## Zinc finger protein 124 (ZNF124), Homo sapiens

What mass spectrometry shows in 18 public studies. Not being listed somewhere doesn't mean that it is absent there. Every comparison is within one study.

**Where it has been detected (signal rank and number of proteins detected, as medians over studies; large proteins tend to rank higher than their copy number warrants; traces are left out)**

- SEM cells [no. 2000 of 8100 (1 study)]
- Merkel cell carcinoma xenograft tumor (Homo sapiens with Mus musculus) [no. 4200 of 11000 (1 study)]
- THP-1 cells [no. 3500 of 6000 (2 studies, 3100 to 3800)]
- trophectoderm-like cells [no. 4700 of 8600 (1 study)]
- HEK293 cells [no. 5500 of 8700 (1 study)]

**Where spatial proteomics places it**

- nucleus [NCI-H1568 cells, NCI-H1975 cells, NCI-H2009 cells, NCI-H727 cells]

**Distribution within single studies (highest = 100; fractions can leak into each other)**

- 697 cells 100, RCH-ACV cells 80, Kasumi-2 cells 78, SEM cells 75, down to TALL-104 cells 17

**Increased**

- MG132 vs DMSO in complete medium — human HEK293T cells — 2.2x (n=4)

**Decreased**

- PHD2 and GSTP1 double knockout vs control — human HT29 colorectal cancer cells — quantified only in Control (n=3)
- 10 mM FAC vs untreated — human Huh7 hepatoma cells — 1.7x (n=4)
- 10 mM FAC with copper vs untreated — human Huh7 hepatoma cells — 2.2x (n=4)
- induced hepatocytes vs iPSCs, both control — induced hepatocytes differentiated from human iPSCs in culture vs human induced pluripotent stem cells — 3.1x (n=5)
- long-term estrogen-deprived (LTED) cells in their own estrogen-free medium vs parental cells in normal medium — human MCF7 breast cancer cells — quantified only in parental (n=3)
- IFN-γ (48 h) vs no IFN-γ, both with negative control siRNA — human NCI-H1944 lung adenocarcinoma cells — 1.9x (n=3)
- IFN-γ (48 h) vs no IFN-γ, both with PTP4A1 siRNA — human NCI-H1944 lung adenocarcinoma cells — 1.3x (n=3)
- EZH2 inhibitor vs DMSO — human OCI-Ly18 diffuse large B cell lymphoma cells — 2.1x (n=4)
- DOT1L inhibitor plus EZH2 inhibitor vs DMSO — human OCI-Ly18 diffuse large B cell lymphoma cells — 1.9x (n=4)
- ZNF217 knockout vs wild type — human RC-K8 lymphoma cell clones — 1.7x (n=4)
- differentiation for 10 days vs undifferentiated, wild type — human SH-SY5Y neuroblastoma cells — 2.5x (n=3)
- hypoxia vs normoxia, both at pH 7.4 — human SW1222 colorectal cancer cells — 2.5x (n=3)
- SW620 vs SW480 cells — human SW620 colorectal adenocarcinoma cells vs human SW480 colorectal adenocarcinoma cells — 1.8x (n=3)

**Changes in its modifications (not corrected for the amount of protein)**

- K288 acetylation (Q15973): HDAC3 knockout with catalytically inactive HDAC3 vs wild type — human HAP1 cells — 1.5x lower (n=3)